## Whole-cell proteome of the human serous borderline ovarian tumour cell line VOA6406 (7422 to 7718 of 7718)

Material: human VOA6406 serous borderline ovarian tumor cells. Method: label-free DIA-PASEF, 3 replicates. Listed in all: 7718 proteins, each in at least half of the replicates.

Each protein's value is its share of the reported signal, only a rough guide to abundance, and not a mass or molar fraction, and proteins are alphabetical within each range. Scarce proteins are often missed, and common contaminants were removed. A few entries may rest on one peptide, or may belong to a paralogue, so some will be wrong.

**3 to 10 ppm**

| gene name | protein |
| --- | --- |
| ANAPC16 | Anaphase-promoting complex subunit 16 |
| APOBEC3B | DNA dC->dU-editing enzyme APOBEC-3B |
| ARL5A | ADP-ribosylation factor-like protein 5A |
| CABIN1 | Calcineurin-binding protein cabin-1 |
| CBLB | E3 ubiquitin-protein ligase CBL-B |
| CD82 | CD82 antigen |
| CEP120 | Centrosomal protein of 120 kDa |
| CLK1 | Dual specificity protein kinase CLK1 |
| CRACR2A | EF-hand calcium-binding domain-containing protein 4B |
| DPF3 | Zinc finger protein DPF3 |
| FBXO44 | F-box only protein 44 |
| FGFR1OP2 | FGFR1 oncogene partner 2 |
| GRAMD1A | Protein Aster-A |
| HECA | Headcase protein homolog |
| HMBOX1 | Homeobox-containing protein 1 |
| INHBA | Inhibin beta A chain |
| IREB2 | Iron-responsive element-binding protein 2 |
| JADE2 | E3 ubiquitin-protein ligase Jade-2 |
| KANSL3 | KAT8 regulatory NSL complex subunit 3 |
| KCTD3 | BTB/POZ domain-containing protein KCTD3 |
| LRMDA | Leucine-rich melanocyte differentiation-associated protein |
| MAU2 | MAU2 chromatid cohesion factor homolog |
| MBLAC1 | Metallo-beta-lactamase domain-containing protein 1 |
| MIER2 | Mesoderm induction early response protein 2 |
| MLLT6 | Protein AF-17 |
| MRFAP1 | MORF4 family-associated protein 1 |
| MYO9A | Unconventional myosin-IXa |
| NADK | NAD kinase |
| NME4 | Nucleoside diphosphate kinase, mitochondrial |
| NOS1 | Nitric oxide synthase 1 |
| NRIP1 | Nuclear receptor-interacting protein 1 |
| PDE10A | cAMP and cAMP-inhibited cGMP 3',5'-cyclic phosphodiesterase 10A |
| PDK2 | [Pyruvate dehydrogenase (acetyl-transferring)] kinase isozyme 2, mitochondrial |
| PHF12 | PHD finger protein 12 |
| PIK3CB | Phosphatidylinositol 4,5-bisphosphate 3-kinase catalytic subunit beta isoform |
| PMEPA1 | Protein TMEPAI |
| PRKACB | cAMP-dependent protein kinase catalytic subunit beta |
| PRPF40B | Pre-mRNA-processing factor 40 homolog B |
| RCSD1 | CapZ-interacting protein |
| RNF126 | E3 ubiquitin-protein ligase RNF126 |
| SLC1A3 | Excitatory amino acid transporter 1 |
| SLC25A32 | Solute carrier family 25 member 32 |
| SP3 | Transcription factor Sp3 |
| SPRY2 | Protein sprouty homolog 2 |
| SWI5 | DNA repair protein SWI5 homolog |
| TBC1D22B | TBC1 domain family member 22B |
| TMEM179B | Transmembrane protein 179B |
| TTC28 | Tetratricopeptide repeat protein 28 |
| TTC31 | Tetratricopeptide repeat protein 31 |
| TTYH3 | Protein tweety homolog 3 |
| UCK1 | Uridine-cytidine kinase 1 |
| USP43 | Ubiquitin carboxyl-terminal hydrolase 43 |
| VKORC1L1 | Vitamin K epoxide reductase complex subunit 1-like protein 1 |
| ZFP62 | Zinc finger protein 62 homolog |
| ZNF417/ZNF587 | Zinc finger protein 417 |
| ZNF691 | Zinc finger protein 691 |

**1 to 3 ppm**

| gene name | description |
| --- | --- |
| ABCB1 | ATP-dependent translocase ABCB1 |
| ABCB4 | Phosphatidylcholine translocator ABCB4 |
| ABRACL | Costars family protein ABRACL |
| ACTR6 | Actin-related protein 6 |
| ADAM12 | Disintegrin and metalloproteinase domain-containing protein 12 |
| ADAMTS12 | A disintegrin and metalloproteinase with thrombospondin motifs 12 |
| ADCY3 | Adenylate cyclase type 3 |
| ADGRA3 | Adhesion G protein-coupled receptor A3 |
| ADH1C | Alcohol dehydrogenase 1C |
| AFF3 | AF4/FMR2 family member 3 |
| AFMID | Kynurenine formamidase |
| AGA | N(4)-(beta-N-acetylglucosaminyl)-L-asparaginase |
| AHDC1 | Transcription factor Gibbin |
| AKR1B10 | Aldo-keto reductase family 1 member B10 |
| ALKBH7 | Alpha-ketoglutarate-dependent dioxygenase alkB homolog 7, mitochondrial |
| ANGEL1 | Protein angel homolog 1 |
| ANKRD26 | Ankyrin repeat domain-containing protein 26 |
| ANO1 | Anoctamin-1 |
| ANTXR1 | Anthrax toxin receptor 1 |
| AP3M2 | AP-3 complex subunit mu-2 |
| APBB2 | Amyloid beta precursor protein binding family B member 2 |
| APOL3 | Apolipoprotein L3 |
| AREL1 | Apoptosis-resistant E3 ubiquitin protein ligase 1 |
| ARHGAP23 | Rho GTPase-activating protein 23 |
| ARL5B | ADP-ribosylation factor-like protein 5B |
| ASB9 | Ankyrin repeat and SOCS box protein 9 |
| ATAD5 | ATPase family AAA domain-containing protein 5 |
| ATAT1 | Alpha-tubulin N-acetyltransferase 1 |
| ATG12 | Ubiquitin-like protein ATG12 |
| ATP13A2 | Polyamine-transporting ATPase 13A2 |
| BLOC1S6 | Biogenesis of lysosome-related organelles complex 1 subunit 6 |
| BLTP3A | Bridge-like lipid transfer protein family member 3A |
| BNIP3 | BCL2/adenovirus E1B 19 kDa protein-interacting protein 3 |
| BTBD8 | BTB/POZ domain-containing protein 8 |
| BTD | Biotinidase |
| BUD31 | Protein BUD31 homolog |
| C2CD2 | C2 domain-containing protein 2 |
| C9orf72 | Guanine nucleotide exchange factor C9orf72 |
| CCDC106 | Coiled-coil domain-containing protein 106 |
| CCDC15 | Coiled-coil domain-containing protein 15 |
| CCDC187 | Coiled-coil domain-containing protein 187 |
| CDKN1B | Cyclin-dependent kinase inhibitor 1B |
| CFAP410 | Cilia- and flagella-associated protein 410 |
| CGAS | Cyclic GMP-AMP synthase |
| CHFR | E3 ubiquitin-protein ligase CHFR |
| CHTF8 | Chromosome transmission fidelity protein 8 homolog |
| CMC1 | COX assembly mitochondrial protein homolog |
| CNK3/IPCEF1 | CNK3/IPCEF1 fusion protein |
| CNTROB | Centrobin |
| COL22A1 | Collagen alpha-1(XXII) chain |
| COMMD5 | COMM domain-containing protein 5 |
| CPEB4 | Cytoplasmic polyadenylation element-binding protein 4 |
| CRB3 | Protein crumbs homolog 3 |
| CRELD1 | Protein disulfide isomerase CRELD1 |
| CSPP1 | Centrosome and spindle pole-associated protein 1 |
| CTSV | Cathepsin L2 |
| DCTN6 | Dynactin subunit 6 |
| DGCR2 | Integral membrane protein DGCR2/IDD |
| DGKE | Diacylglycerol kinase epsilon |
| DMD | Dystrophin |
| DPAGT1 | UDP-N-acetylglucosamine--dolichyl-phosphate N-acetylglucosaminephosphotransferase |
| DTD2 | D-aminoacyl-tRNA deacylase 2 |
| DVL1 | Segment polarity protein dishevelled homolog DVL-1 |
| EBAG9 | Receptor-binding cancer antigen expressed on SiSo cells |
| EDIL3 | EGF-like repeat and discoidin I-like domain-containing protein 3 |
| EFHD1 | EF-hand domain-containing protein D1 |
| ELF4 | ETS-related transcription factor Elf-4 |
| EPB41L4B | Band 4.1-like protein 4B |
| ERRFI1 | ERBB receptor feedback inhibitor 1 |
| EVL | Ena/VASP-like protein |
| EYA4 | Protein phosphatase EYA4 |
| FAM136A | Protein FAM136A |
| FAM171A1 | Protein FAM171A1 |
| FAM210A | Protein FAM210A |
| FAM210B | Protein FAM210B, mitochondrial |
| FAM8A1 | Protein FAM8A1 |
| FBXO42 | F-box only protein 42 |
| FILIP1L | Filamin A-interacting protein 1-like |
| FOXC2 | Forkhead box protein C2 |
| FOXO1 | Forkhead box protein O1 |
| FOXO3 | Forkhead box protein O3 |
| GFER | FAD-linked sulfhydryl oxidase ALR |
| GGACT | Gamma-glutamylaminecyclotransferase |
| GTF3A | Transcription factor IIIA |
| HIVEP1 | Zinc finger protein 40 |
| HMGCR | 3-hydroxy-3-methylglutaryl-coenzyme A reductase |
| HYLS1 | Centriolar and ciliogenesis-associated protein HYLS1 |
| ICOSLG | ICOS ligand |
| INTS15 | Integrator complex subunit 15 |
| IRF7 | Interferon regulatory factor 7 |
| JAK3 | Tyrosine-protein kinase JAK3 |
| JMJD8 | JmjC domain-containing protein 8 |
| KANK1 | KN motif and ankyrin repeat domain-containing protein 1 |
| KATNAL1 | Katanin p60 ATPase-containing subunit A-like 1 |
| LCK | Tyrosine-protein kinase Lck |
| LOC122526780 | Uncharacterized protein |
| LRIF1 | Ligand-dependent nuclear receptor-interacting factor 1 |
| LRRC14 | Leucine-rich repeat-containing protein 14 |
| LTBP2 | Latent-transforming growth factor beta-binding protein 2 |
| MAD2L2 | Mitotic spindle assembly checkpoint protein MAD2B |
| MAGI1 | Membrane-associated guanylate kinase, WW and PDZ domain-containing protein 1 |
| MALSU1 | Mitochondrial assembly of ribosomal large subunit protein 1 |
| MAML1 | Mastermind-like protein 1 |
| MAP3K3 | Mitogen-activated protein kinase kinase kinase 3 |
| MBNL3 | Muscleblind-like protein 3 |
| MCEE | Methylmalonyl-CoA epimerase, mitochondrial |
| MCF2L | Guanine nucleotide exchange factor DBS |
| MDFIC | MyoD family inhibitor domain-containing protein |
| METTL22 | Methyltransferase-like protein 22 |
| MFHAS1 | Malignant fibrous histiocytoma-amplified sequence 1 |
| MIGA1 | Mitoguardin 1 |
| MREG | Melanoregulin |
| MT1F | Metallothionein-1F |
| MTHFR | Methylenetetrahydrofolate reductase (NADPH) |
| MTMR14 | Phosphatidylinositol-3,5-bisphosphate 3-phosphatase MTMR14 |
| MYO3B | Myosin-IIIb |
| NAPEPLD | N-acyl-phosphatidylethanolamine-hydrolyzing phospholipase D |
| NEK3 | Serine/threonine-protein kinase Nek3 |
| NFATC1 | Nuclear factor of activated T-cells, cytoplasmic 1 |
| NFKBIE | NF-kappa-B inhibitor epsilon |
| NIPAL2 | NIPA-like protein 2 |
| NOMO2 | BOS complex subunit NOMO2 |
| NOS1AP | Carboxyl-terminal PDZ ligand of neuronal nitric oxide synthase protein |
| OGFOD3 | 2-oxoglutarate and iron-dependent oxygenase domain-containing protein 3 |
| PBX3 | Pre-B-cell leukemia transcription factor 3 |
| PEAR1 | Platelet endothelial aggregation receptor 1 |
| PHETA1 | Sesquipedalian-1 |
| PHLDB3 | Pleckstrin homology-like domain family B member 3 |
| PKD1L2 | Polycystin-1-like protein 2 |
| POC1B | POC1 centriolar protein homolog B |
| PRKCZ | Protein kinase C zeta type |
| PXMP2 | Peroxisomal membrane protein 2 |
| RAB40C | Ras-related protein Rab-40C |
| RAD51D | DNA repair protein RAD51 homolog 4 |
| RALGAPA1 | Ral GTPase-activating protein subunit alpha-1 |
| RAP2A | Ras-related protein Rap-2a |
| RBL2 | Retinoblastoma-like protein 2 |
| RC3H2 | Roquin-2 |
| RFXANK | DNA-binding protein RFXANK |
| RIOK3 | Serine/threonine-protein kinase RIO3 |
| RMDN2 | Regulator of microtubule dynamics protein 2 |
| RNF216 | E3 ubiquitin-protein ligase RNF216 |
| RPN2 | Isoform of P04844, Dolichyl-diphosphooligosaccharide--protein glycosyltransferase subunit 2 |
| RUFY3 | Protein RUFY3 |
| RYBP | RING1 and YY1-binding protein |
| SAMD9L | Sterile alpha motif domain-containing protein 9-like |
| SARDH | Sarcosine dehydrogenase, mitochondrial |
| SAT2 | Thialysine N-epsilon-acetyltransferase |
| SCAP | Sterol regulatory element-binding protein cleavage-activating protein |
| SEMA3C | Semaphorin-3C |
| SGMS2 | Phosphatidylcholine:ceramide cholinephosphotransferase 2 |
| SLAIN1 | SLAIN motif-containing protein 1 |
| SLC38A9 | Neutral amino acid transporter 9 |
| SLC66A2 | Solute carrier family 66 member 2 |
| SLC66A3 | Solute carrier family 66 member 3 |
| SLIT3 | Slit homolog 3 protein |
| SMAD1 | Mothers against decapentaplegic homolog 1 |
| SMIM13 | Small integral membrane protein 13 |
| SMOX | Spermine oxidase |
| SNIP1 | Smad nuclear-interacting protein 1 |
| SNX24 | Sorting nexin-24 |
| SPATA13 | Spermatogenesis-associated protein 13 |
| SPRYD3 | SPRY domain-containing protein 3 |
| ST3GAL4 | CMP-N-acetylneuraminate-beta-galactosamide-alpha-2,3-sialyltransferase 4 |
| STIL | SCL-interrupting locus protein |
| STMN2 | Stathmin-2 |
| SUV39H2 | Histone-lysine N-methyltransferase SUV39H2 |
| TAB3 | TGF-beta-activated kinase 1 and MAP3K7-binding protein 3 |
| TAF1 | Transcription initiation factor TFIID subunit 1 |
| TBC1D9 | TBC1 domain family member 9 |
| TERF1 | Telomeric repeat-binding factor 1 |
| TIMM10B | Mitochondrial import inner membrane translocase subunit Tim10 B |
| TLCD1 | TLC domain-containing protein 1 |
| TMCO3 | Transmembrane and coiled-coil domain-containing protein 3 |
| TMEM129 | E3 ubiquitin-protein ligase TM129 |
| TMEM161A | Transmembrane protein 161A |
| TMEM59 | Transmembrane protein 59 |
| TMEM62 | Transmembrane protein 62 |
| TMT1B | Thiol S-methyltransferase TMT1B |
| TNFRSF21 | Tumor necrosis factor receptor superfamily member 21 |
| TRIM14 | Tripartite motif-containing protein 14 |
| TRPM7 | Transient receptor potential cation channel subfamily M member 7 |
| TSEN15 | tRNA-splicing endonuclease subunit Sen15 |
| TSEN34 | tRNA-splicing endonuclease subunit Sen34 |
| TTC33 | Tetratricopeptide repeat protein 33 |
| TTC7B | Tetratricopeptide repeat protein 7B |
| TTLL4 | Tubulin monoglutamylase TTLL4 |
| TXNDC11 | Thioredoxin domain-containing protein 11 |
| UBE2E3 | Ubiquitin-conjugating enzyme E2 E3 |
| UBE2J2 | Ubiquitin-conjugating enzyme E2 J2 |
| UBN2 | Ubinuclein-2 |
| UHMK1 | Serine/threonine-protein kinase Kist |
| USP20 | Ubiquitin carboxyl-terminal hydrolase 20 |
| USP30 | Ubiquitin carboxyl-terminal hydrolase 30 |
| VANGL2 | Vang-like protein 2 |
| WDFY2 | WD repeat and FYVE domain-containing protein 2 |
| XDH | Xanthine dehydrogenase/oxidase |
| XYLT2 | Xylosyltransferase 2 |
| ZBED4 | Zinc finger BED domain-containing protein 4 |
| ZBTB4 | Zinc finger and BTB domain-containing protein 4 |
| ZBTB40 | Zinc finger and BTB domain-containing protein 40 |
| ZC3H6 | Zinc finger CCCH domain-containing protein 6 |
| ZCCHC3 | Zinc finger CCHC domain-containing protein 3 |
| ZCCHC7 | Zinc finger CCHC domain-containing protein 7 |
| ZDBF2 | DBF4-type zinc finger-containing protein 2 |
| ZMAT3 | Zinc finger matrin-type protein 3 |
| ZNF250 | Zinc finger protein 250 |
| ZNF280D | Zinc finger protein 280D |
| ZNF331 | Zinc finger protein 331 |
| ZNF395 | Zinc finger protein 395 |
| ZNF445 | Zinc finger protein 445 |
| ZNF845 | Zinc finger protein 845 |
| ZNF865 | Zinc finger protein 865 |
| ZNRF1 | E3 ubiquitin-protein ligase ZNRF1 |

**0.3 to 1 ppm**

| gene | protein name |
| --- | --- |
| ATG4C | Cysteine protease ATG4C |
| CBLC | E3 ubiquitin-protein ligase CBL-C |
| CXCL1 | Growth-regulated alpha protein |
| DNAJC6 | Auxilin |
| EXTL3 | Exostosin-like 3 |
| GLI3 | Transcriptional activator GLI3 |
| HEATR5A | HEAT repeat-containing protein 5A |
| IL1B | Interleukin-1 beta |
| LINC02872 | Uncharacterized protein encoded by LINC02872 |
| MARF1 | Meiosis regulator and mRNA stability factor 1 |
| MED31 | Mediator of RNA polymerase II transcription subunit 31 |
| MIGA2 | Mitoguardin 2 |
| PIK3CD | Phosphatidylinositol 4,5-bisphosphate 3-kinase catalytic subunit delta isoform |
| POMT2 | Protein O-mannosyl-transferase 2 |
| PRODH | Proline dehydrogenase 1, mitochondrial |
| RUBCN | Run domain Beclin-1-interacting and cysteine-rich domain-containing protein |
| SALL2 | Sal-like protein 2 |
| TIAM2 | Rho guanine nucleotide exchange factor TIAM2 |
| TMEM87B | Transmembrane protein 87B |
| UBTD2 | Ubiquitin domain-containing protein 2 |
| ZG16B | Pancreatic adenocarcinoma up-regulated factor |
| ZNF507 | Zinc finger protein 507 |
| ZNF701 | Zinc finger protein 701 |
| ZNF780A | Zinc finger protein 780A |

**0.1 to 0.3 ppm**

| gene | protein name |
| --- | --- |
| LAGE3 | EKC/KEOPS complex subunit LAGE3 |
| RGPD2 | RANBP2-like and GRIP domain-containing protein 2 |
| TCTN2 | Tectonic-2 |